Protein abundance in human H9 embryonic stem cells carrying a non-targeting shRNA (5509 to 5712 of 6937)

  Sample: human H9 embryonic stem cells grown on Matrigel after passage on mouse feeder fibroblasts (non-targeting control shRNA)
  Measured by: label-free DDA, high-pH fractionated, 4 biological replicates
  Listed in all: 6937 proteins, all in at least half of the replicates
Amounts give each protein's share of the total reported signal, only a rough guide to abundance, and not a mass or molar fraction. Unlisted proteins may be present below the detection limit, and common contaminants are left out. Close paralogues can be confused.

| Gene name | Protein id | Protein | Abundance (ppm) | Found in |
| --- | --- | --- | --- | --- |
| CENPH | Q9H3R5 | Centromere protein H | 6.3 | 4/4 |
| B4GALT1 | P15291 | Beta-1,4-galactosyltransferase 1 | 6.3 | 4/4 |
| ALKBH1 | Q13686 | Nucleic acid dioxygenase ALKBH1 | 6.3 | 4/4 |
| REST | Q13127 | RE1-silencing transcription factor | 6.3 | 4/4 |
| MFSD5 | Q6N075 | Molybdate-anion transporter | 6.3 | 3/4 |
| TYW5 | A2RUC4 | tRNA wybutosine-synthesizing protein 5 | 6.3 | 4/4 |
| VPS16 | Q9H269 | Vacuolar protein sorting-associated protein 16 homolog | 6.3 | 4/4 |
| SNCG | O76070 | Gamma-synuclein | 6.3 | 4/4 |
| SIRT3 | Q9NTG7 | NAD-dependent protein deacetylase sirtuin-3, mitochondrial | 6.3 | 4/4 |
| KBTBD8 | Q8NFY9 | Kelch repeat and BTB domain-containing protein 8 | 6.3 | 4/4 |
| ZDHHC17 | Q8IUH5 | Palmitoyltransferase ZDHHC17 | 6.3 | 4/4 |
| CHCHD4 | Q8N4Q1 | Mitochondrial intermembrane space import and assembly protein 40 | 6.3 | 4/4 |
| ZFP91 | Q96JP5 | E3 ubiquitin-protein ligase ZFP91 | 6.3 | 4/4 |
| RBM4B | Q9BQ04 | RNA-binding protein 4B | 6.3 | 4/4 |
| DPYSL4 | O14531 | Dihydropyrimidinase-related protein 4 | 6.3 | 4/4 |
| Polr2i | P60898 | DNA-directed RNA polymerase II subunit RPB9 | 6.2 | 4/4 |
| NAXD | Q8IW45 | ATP-dependent (S)-NAD(P)H-hydrate dehydratase | 6.2 | 4/4 |
| PREPL | Q4J6C6 | Prolyl endopeptidase-like | 6.2 | 4/4 |
| STK3 | Q13188 | Serine/threonine-protein kinase 3 | 6.2 | 3/4 |
| TRIM65 | Q6PJ69 | E3 ubiquitin-protein ligase TRIM65 | 6.2 | 4/4 |
| TMEM160 | Q9NX00 | Transmembrane protein 160 | 6.2 | 4/4 |
| SLC19A2 | O60779 | Thiamine transporter 1 | 6.2 | 4/4 |
| UBE2L6 | O14933 | Ubiquitin/ISG15-conjugating enzyme E2 L6 | 6.2 | 4/4 |
| IRS2 | Q9Y4H2 | Insulin receptor substrate 2 | 6.2 | 4/4 |
| GNPTG | Q9UJJ9 | N-acetylglucosamine-1-phosphotransferase subunit gamma | 6.2 | 3/4 |
| SATB2 | Q9UPW6 | DNA-binding protein SATB2 | 6.2 | 4/4 |
| ARB2A | Q8WUF8 | Cotranscriptional regulator ARB2A | 6.2 | 4/4 |
| DGKZ | Q13574 | Diacylglycerol kinase zeta | 6.2 | 3/4 |
| DMXL1 | Q9Y485 | DmX-like protein 1 | 6.2 | 4/4 |
| AHNAK2 | Q8IVF2 | Protein AHNAK2 | 6.2 | 3/4 |
| TSC1 | Q92574 | Hamartin | 6.2 | 4/4 |
| DNPH1 | O43598 | 5-hydroxymethyl-dUMP N-hydrolase | 6.2 | 3/4 |
| PFDN4 | Q9NQP4 | Prefoldin subunit 4 | 6.1 | 4/4 |
| RRAS | P10301 | Ras-related protein R-Ras | 6.1 | 4/4 |
| PHF20 | Q9BVI0 | PHD finger protein 20 | 6.1 | 4/4 |
| MRFAP1 | Q9Y605 | MORF4 family-associated protein 1 | 6.1 | 4/4 |
| SYNGR1 | O43759 | Synaptogyrin-1 | 6.1 | 4/4 |
| NCAPH2 | Q6IBW4 | Condensin-2 complex subunit H2 | 6.1 | 3/4 |
| RHBDD3 | Q9Y3P4 | Rhomboid domain-containing protein 3 | 6.1 | 4/4 |
| Rps6kb1 | Q8BSK8 | Ribosomal protein S6 kinase beta-1 | 6.1 | 4/4 |
| STAT6 | P42226 | Signal transducer and activator of transcription 6 | 6.1 | 4/4 |
| SACS | Q9NZJ4 | Sacsin | 6.1 | 4/4 |
| APH1A | Q96BI3 | Gamma-secretase subunit APH-1A | 6.1 | 4/4 |
| MITD1 | Q8WV92 | MIT domain-containing protein 1 | 6.1 | 4/4 |
| NDUFAF4 | Q9P032 | NADH dehydrogenase [ubiquinone] 1 alpha subcomplex assembly factor 4 | 6.1 | 4/4 |
| KBTBD11 | O94819 | Kelch repeat and BTB domain-containing protein 11 | 6 | 4/4 |
| STK33 | Q9BYT3 | Serine/threonine-protein kinase 33 | 6 | 4/4 |
| PRMT9 | Q6P2P2 | Protein arginine N-methyltransferase 9 | 6 | 3/4 |
| GTPBP2 | Q9BX10 | GTP-binding protein 2 | 6 | 4/4 |
| GIT2 | Q14161 | ARF GTPase-activating protein GIT2 | 6 | 3/4 |
| Rab4b | Q91ZR1 | Ras-related protein Rab-4B | 6 | 4/4 |
| RNGTT | O60942 | mRNA-capping enzyme | 6 | 4/4 |
| PLEKHF1 | Q96S99 | Pleckstrin homology domain-containing family F member 1 | 6 | 2/4 |
| UBE2J2 | Q8N2K1 | Ubiquitin-conjugating enzyme E2 J2 | 6 | 4/4 |
| STARD3 | Q14849 | StAR-related lipid transfer protein 3 | 6 | 4/4 |
| QSOX1 | O00391 | Sulfhydryl oxidase 1 | 6 | 4/4 |
| FAM53C | Q9NYF3 | Protein FAM53C | 6 | 4/4 |
| RETREG2 | Q8NC44 | Reticulophagy regulator 2 | 6 | 4/4 |
| ABCD1 | P33897 | ATP-binding cassette sub-family D member 1 | 6 | 4/4 |
| SLC18B1 | Q6NT16 | MFS-type transporter SLC18B1 | 6 | 4/4 |
| UBE2E2 | Q96LR5 | Ubiquitin-conjugating enzyme E2 E2 | 6 | 3/4 |
| PRMT6 | Q96LA8 | Protein arginine N-methyltransferase 6 | 6 | 4/4 |
| TRIM56 | Q9BRZ2 | E3 ubiquitin-protein ligase TRIM56 | 6 | 4/4 |
| FGD6 | Q6ZV73 | FYVE, RhoGEF and PH domain-containing protein 6 | 6 | 4/4 |
| PPM1F | P49593 | Protein phosphatase 1F | 6 | 4/4 |
| NBR1 | Q14596 | Next to BRCA1 gene 1 protein | 6 | 4/4 |
| GLTP | Q9NZD2 | Glycolipid transfer protein | 6 | 4/4 |
| RBM23 | Q86U06 | Probable RNA-binding protein 23 | 5.9 | 4/4 |
| ACAD11 | Q709F0 | Acyl-CoA dehydrogenase family member 11 | 5.9 | 4/4 |
| SLC39A1 | Q9NY26 | Zinc transporter ZIP1 | 5.9 | 4/4 |
| GRAMD4 | Q6IC98 | GRAM domain-containing protein 4 | 5.9 | 4/4 |
| HTRA1 | Q92743 | Serine protease HTRA1 | 5.9 | 3/4 |
| SLC37A4 | O43826 | Glucose-6-phosphate exchanger SLC37A4 | 5.9 | 4/4 |
| INTS8 | Q75QN2 | Integrator complex subunit 8 | 5.9 | 4/4 |
| SYN1 | P17600 | Synapsin-1 | 5.9 | 3/4 |
| NUDT16 | Q96DE0 | U8 snoRNA-decapping enzyme | 5.9 | 3/4 |
| Ap1s1 | P61967 | AP-1 complex subunit sigma-1A | 5.9 | 4/4 |
| HAGH | Q16775 | Hydroxyacylglutathione hydrolase, mitochondrial | 5.9 | 4/4 |
| HERC5 | Q9UII4 | E3 ISG15--protein ligase HERC5 | 5.9 | 3/4 |
| IWS1 | Q96ST2 | Protein IWS1 homolog | 5.9 | 4/4 |
| LEFTY1 | O75610 | Left-right determination factor 1 | 5.9 | 4/4 |
| ZFP62 | Q8NB50 | Zinc finger protein 62 homolog | 5.9 | 3/4 |
| OSTM1 | Q86WC4 | Osteopetrosis-associated transmembrane protein 1 | 5.9 | 4/4 |
| PHKG2 | P15735 | Phosphorylase b kinase gamma catalytic chain, liver/testis isoform | 5.9 | 4/4 |
| BCL7C | Q8WUZ0 | B-cell CLL/lymphoma 7 protein family member C | 5.9 | 4/4 |
| MBIP | Q9NS73 | MAP3K12-binding inhibitory protein 1 | 5.9 | 4/4 |
| EPHA7 | Q15375 | Ephrin type-A receptor 7 | 5.9 | 4/4 |
| PREX2 | Q70Z35 | Phosphatidylinositol 3,4,5-trisphosphate-dependent Rac exchanger 2 protein | 5.9 | 3/4 |
| COBL | O75128 | Protein cordon-bleu | 5.9 | 4/4 |
| RBMS2 | Q15434 | RNA-binding motif, single-stranded-interacting protein 2 | 5.9 | 4/4 |
| KIF5A | Q12840 | Kinesin heavy chain isoform 5A | 5.8 | 3/4 |
| GTF2H4 | Q92759 | General transcription factor IIH subunit 4 | 5.8 | 4/4 |
| SNAPC4 | Q5SXM2 | snRNA-activating protein complex subunit 4 | 5.8 | 4/4 |
| TPRN | Q4KMQ1 | Taperin | 5.8 | 4/4 |
| PDLIM2 | Q96JY6 | PDZ and LIM domain protein 2 | 5.8 | 4/4 |
| ATF6 | P18850 | Cyclic AMP-dependent transcription factor ATF-6 alpha | 5.8 | 4/4 |
| CENPQ | Q7L2Z9 | Centromere protein Q | 5.8 | 4/4 |
| RABL3 | Q5HYI8 | Rab-like protein 3 | 5.8 | 4/4 |
| NSG1 | P42857 | Neuronal vesicle trafficking-associated protein 1 | 5.8 | 3/4 |
| SHKBP1 | Q8TBC3 | SH3KBP1-binding protein 1 | 5.8 | 4/4 |
| ARHGEF5 | Q12774 | Rho guanine nucleotide exchange factor 5 | 5.8 | 4/4 |
| VPS37C | A5D8V6 | Vacuolar protein sorting-associated protein 37C | 5.8 | 4/4 |
| UBE2E3 | Q969T4 | Ubiquitin-conjugating enzyme E2 E3 | 5.8 | 3/4 |
| WASH3P/WASH2P/WASHC1 | C4AMC7 | Putative WAS protein family homolog 3 | 5.8 | 3/4 |
| Kdf1 | A2A9F4 | Keratinocyte differentiation factor 1 | 5.8 | 3/4 |
| RAD54L | Q92698 | DNA repair and recombination protein RAD54-like | 5.8 | 4/4 |
| CCDC61 | Q9Y6R9 | Centrosomal protein CCDC61 | 5.7 | 3/4 |
| TJP3 | O95049 | Tight junction protein ZO-3 | 5.7 | 4/4 |
| COL5A2 | P05997 | Collagen alpha-2(V) chain | 5.7 | 4/4 |
| Epx | P49290 | Eosinophil peroxidase | 5.7 | 3/4 |
| RABGEF1 | Q9UJ41 | Rab5 GDP/GTP exchange factor | 5.7 | 4/4 |
| FAR2 | Q96K12 | Fatty acyl-CoA reductase 2 | 5.7 | 4/4 |
| SMAD5 | Q99717 | Mothers against decapentaplegic homolog 5 | 5.7 | 4/4 |
| ARMCX4 | Q5H9R4 | Armadillo repeat-containing X-linked protein 4 | 5.7 | 4/4 |
| Hmbox1 | Q8BJA3 | Homeobox-containing protein 1 | 5.7 | 4/4 |
| COX16 | Q9P0S2 | Cytochrome c oxidase assembly protein COX16 homolog, mitochondrial | 5.7 | 4/4 |
| INO80E | Q8NBZ0 | INO80 complex subunit E | 5.7 | 3/4 |
| Rc3h1 | Q4VGL6 | Roquin-1 | 5.7 | 4/4 |
| HMGB1/HMGB1P1 | P09429 | High mobility group protein B1 | 5.7 | 3/4 |
| THAP4 | Q8WY91 | Peroxynitrite isomerase THAP4 | 5.7 | 4/4 |
| Cenpb | P27790 | Major centromere autoantigen B | 5.7 | 4/4 |
| TRNAU1AP | Q9NX07 | tRNA selenocysteine 1-associated protein 1 | 5.7 | 4/4 |
| WDR83 | Q9BRX9 | WD repeat domain-containing protein 83 | 5.7 | 3/4 |
| TCAF1 | Q9Y4C2 | TRPM8 channel-associated factor 1 | 5.7 | 4/4 |
| HPS3 | Q969F9 | BLOC-2 complex member HPS3 | 5.6 | 4/4 |
| TUBE1 | Q9UJT0 | Tubulin epsilon chain | 5.6 | 3/4 |
| MRPS18C | Q9Y3D5 | Small ribosomal subunit protein bS18m | 5.6 | 4/4 |
| CNNM2 | Q9H8M5 | Metal transporter CNNM2 | 5.6 | 4/4 |
| TENT2 | Q6PIY7 | Poly(A) RNA polymerase GLD2 | 5.6 | 4/4 |
| PTOV1 | Q86YD1 | Prostate tumor-overexpressed gene 1 protein | 5.6 | 4/4 |
| RNF25 | Q96BH1 | E3 ubiquitin-protein ligase RNF25 | 5.6 | 4/4 |
| WDCP | Q9H6R7 | WD repeat and coiled-coil-containing protein | 5.6 | 4/4 |
| TTC9C | Q8N5M4 | Tetratricopeptide repeat protein 9C | 5.6 | 4/4 |
| CC2D1B | Q5T0F9 | Coiled-coil and C2 domain-containing protein 1B | 5.6 | 4/4 |
| OSTF1 | Q92882 | Osteoclast-stimulating factor 1 | 5.6 | 4/4 |
| EIF4E | P06730 | Eukaryotic translation initiation factor 4E | 5.6 | 4/4 |
| TMEM41A | Q96HV5 | Transmembrane protein 41A | 5.6 | 3/4 |
| PBK | Q96KB5 | Lymphokine-activated killer T-cell-originated protein kinase | 5.6 | 4/4 |
| PAM16 | Q9Y3D7 | Mitochondrial import inner membrane translocase subunit TIM16 | 5.6 | 2/4 |
| FHIP1A | Q05DH4 | FHF complex subunit HOOK-interacting protein 1A | 5.6 | 3/4 |
| FHL3 | Q13643 | Four and a half LIM domains protein 3 | 5.6 | 4/4 |
| GGPS1 | O95749 | Geranylgeranyl pyrophosphate synthase | 5.6 | 4/4 |
| FIGNL1 | Q6PIW4 | Fidgetin-like protein 1 | 5.6 | 3/4 |
| SMG6 | Q86US8 | Telomerase-binding protein EST1A | 5.6 | 4/4 |
| CIB1 | Q99828 | Calcium and integrin-binding protein 1 | 5.6 | 4/4 |
| CLN5 | O75503 | Bis(monoacylglycero)phosphate synthase CLN5 | 5.6 | 4/4 |
| B3GLCT | Q6Y288 | Beta-1,3-glucosyltransferase | 5.6 | 4/4 |
| EML3 | Q32P44 | Echinoderm microtubule-associated protein-like 3 | 5.6 | 4/4 |
| AFF4 | Q9UHB7 | AF4/FMR2 family member 4 | 5.6 | 4/4 |
| PANX1 | Q96RD7 | Pannexin-1 | 5.6 | 4/4 |
| TXN2 | Q99757 | Thioredoxin, mitochondrial | 5.6 | 3/4 |
| MPP1 | Q00013 | 55 kDa erythrocyte membrane protein | 5.6 | 3/4 |
| MTMR14 | Q8NCE2 | Phosphatidylinositol-3,5-bisphosphate 3-phosphatase MTMR14 | 5.6 | 4/4 |
| GALNT12 | Q8IXK2 | Polypeptide N-acetylgalactosaminyltransferase 12 | 5.5 | 4/4 |
| NHS | Q6T4R5 | Actin remodeling regulator NHS | 5.5 | 3/4 |
| GPRC5C | Q9NQ84 | G-protein coupled receptor family C group 5 member C | 5.5 | 4/4 |
| FGF13/FGF12 | Q92913 | Fibroblast growth factor 13 | 5.5 | 4/4 |
| RMND5A | Q9H871 | E3 ubiquitin-protein transferase RMND5A | 5.5 | 4/4 |
| ABR | Q12979 | Active breakpoint cluster region-related protein | 5.5 | 4/4 |
| GDE1 | Q9NZC3 | Glycerophosphodiester phosphodiesterase 1 | 5.5 | 4/4 |
| GNA12 | Q03113 | Guanine nucleotide-binding protein subunit alpha-12 | 5.5 | 3/4 |
| USP44 | Q9H0E7 | Ubiquitin carboxyl-terminal hydrolase 44 | 5.5 | 4/4 |
| ITM2B | Q9Y287 | Integral membrane protein 2B | 5.5 | 3/4 |
| POM121C | A8CG34 | Nuclear envelope pore membrane protein POM 121C | 5.5 | 4/4 |
| RAB27A | P51159 | Ras-related protein Rab-27A | 5.5 | 4/4 |
| ELP5 | Q8TE02 | Elongator complex protein 5 | 5.5 | 4/4 |
| TMEM35B | Q8NCS4 | Transmembrane protein 35B | 5.5 | 4/4 |
| PDP2 | Q9P2J9 | [Pyruvate dehydrogenase [acetyl-transferring]]-phosphatase 2, mitochondrial | 5.5 | 4/4 |
| UBE2E1 | P51965 | Ubiquitin-conjugating enzyme E2 E1 | 5.5 | 4/4 |
| DPH5 | Q9H2P9 | Diphthine methyl ester synthase | 5.5 | 4/4 |
| PRPF40B | Q6NWY9 | Pre-mRNA-processing factor 40 homolog B | 5.4 | 3/4 |
| GNG12 | Q9UBI6 | Guanine nucleotide-binding protein G(I)/G(S)/G(O) subunit gamma-12 | 5.4 | 4/4 |
| RAD1 | O60671 | Cell cycle checkpoint protein RAD1 | 5.4 | 3/4 |
| EFCAB14 | O75071 | EF-hand calcium-binding domain-containing protein 14 | 5.4 | 4/4 |
| RAB3IP | Q96QF0 | Rab-3A-interacting protein | 5.4 | 4/4 |
| SLC27A1 | Q6PCB7 | Long-chain fatty acid transport protein 1 | 5.4 | 4/4 |
| MCF2L | O15068 | Guanine nucleotide exchange factor DBS | 5.4 | 4/4 |
| SLC16A10 | Q8TF71 | Monocarboxylate transporter 10 | 5.4 | 4/4 |
| MOB1A | Q9H8S9 | MOB kinase activator 1A | 5.4 | 4/4 |
| ESPN | B1AK53 | Espin | 5.4 | 4/4 |
| DNAJB4 | Q9UDY4 | DnaJ homolog subfamily B member 4 | 5.4 | 3/4 |
| PIK3C2B | O00750 | Phosphatidylinositol 4-phosphate 3-kinase C2 domain-containing subunit beta | 5.4 | 4/4 |
| CCDC22 | O60826 | Coiled-coil domain-containing protein 22 | 5.4 | 3/4 |
| ARHGEF39 | Q8N4T4 | Rho guanine nucleotide exchange factor 39 | 5.4 | 4/4 |
| TCF4 | P15884 | Transcription factor 4 | 5.4 | 4/4 |
| TSKU | Q8WUA8 | Tsukushi | 5.4 | 4/4 |
| Cntnap2 | Q9CPW0 | Contactin-associated protein-like 2 | 5.4 | 4/4 |
| TBC1D9B | Q66K14 | TBC1 domain family member 9B | 5.4 | 4/4 |
| SLC29A2 | Q14542 | Equilibrative nucleoside transporter 2 | 5.4 | 4/4 |
| BLTP2 | Q14667 | Bridge-like lipid transfer protein family member 2 | 5.4 | 4/4 |
| ELOVL5 | Q9NYP7 | Very long chain fatty acid elongase 5 | 5.4 | 4/4 |
| TBCK | Q8TEA7 | TBC domain-containing protein kinase-like protein | 5.4 | 3/4 |
| Lingo1 | Q9D1T0 | Leucine-rich repeat and immunoglobulin-like domain-containing nogo receptor-interacting protein 1 | 5.4 | 3/4 |
| GBA2 | Q9HCG7 | Non-lysosomal glucosylceramidase | 5.4 | 4/4 |
| AMMECR1 | Q9Y4X0 | Nuclear protein AMMECR1 | 5.4 | 4/4 |
| Kras | P32883 | GTPase KRas | 5.4 | 4/4 |
| MTNAP1 | Q9BSJ5 | Mitochondrial nucleoid-associated protein 1 | 5.4 | 4/4 |
| BORCS5 | Q969J3 | BLOC-1-related complex subunit 5 | 5.4 | 3/4 |
| STX2 | P32856 | Syntaxin-2 | 5.4 | 4/4 |
| MAPKAPK5 | Q8IW41 | MAP kinase-activated protein kinase 5 | 5.3 | 3/4 |
| DHDDS | Q86SQ9 | Dehydrodolichyl diphosphate synthase complex subunit DHDDS | 5.3 | 4/4 |
| CEP72 | Q9P209 | Centrosomal protein of 72 kDa | 5.3 | 3/4 |
| MSANTD2 | Q6P1R3 | Myb/SANT-like DNA-binding domain-containing protein 2 | 5.3 | 3/4 |
| PKP3 | Q9Y446 | Plakophilin-3 | 5.3 | 4/4 |